**COTL1 Coactosin-like protein, Macaca mulatta**

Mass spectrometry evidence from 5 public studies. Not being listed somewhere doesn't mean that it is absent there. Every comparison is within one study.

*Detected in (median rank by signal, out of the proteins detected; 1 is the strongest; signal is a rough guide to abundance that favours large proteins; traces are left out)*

- spleen  #46 of 6400 (1 study)
- thymus  #130 of 6800 (1 study)
- duodenum  #180 of 5900 (1 study)
- stomach  #210 of 6600 (1 study)
- seminal plasma  #170 of 1600 (1 study)
- ileocecum  #350 of 5300 (1 study)
- femoral vein  #300 of 3300 (1 study)
- hypothalamus  #510 of 6100 (1 study)
- cecum  #540 of 6500 (1 study)
- kidney  #510 of 5900 (1 study)
- hippocampus  #550 of 5800 (1 study)
- supramarginal gyrus  #640 of 6200 (1 study)
- frontal pole  #680 of 6000 (1 study)
- lung  #850 of 6200 (1 study)
- ovary  #730 of 4400 (1 study)
- fallopian tube  #900 of 6400 (1 study)
- adrenal gland  #1100 of 7100 (1 study)
- dorsolateral prefrontal cortex  #450 of 1100 (1 study)
- thyroid gland  #970 of 5000 (1 study)
- primary visual cortex  #480 of 1200 (1 study)
- superior temporal gyrus  #1100 of 6000 (1 study)
- uterus  #970 of 4800 (1 study)
- liver  #990 of 4900 (1 study)
- pituitary gland  #1200 of 7200 (1 study)
- cerebrospinal fluid  #440 of 750 (1 study)
- entorhinal cortex  #670 of 1300 (1 study)
- facial skin  #1100 of 3400 (1 study)
- pancreas  #1700 of 5300 (1 study)
- aortic arch  #1800 of 4800 (1 study)
- carotid artery  #1900 of 4500 (1 study)
- femoral artery  #1700 of 3500 (1 study)
- skin of back  #3300 of 5300 (1 study)

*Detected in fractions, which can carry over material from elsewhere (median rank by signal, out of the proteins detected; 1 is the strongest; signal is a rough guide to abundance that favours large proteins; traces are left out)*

- amniotic fluid, depleted of abundant proteins  #150 of 1300 (1 study)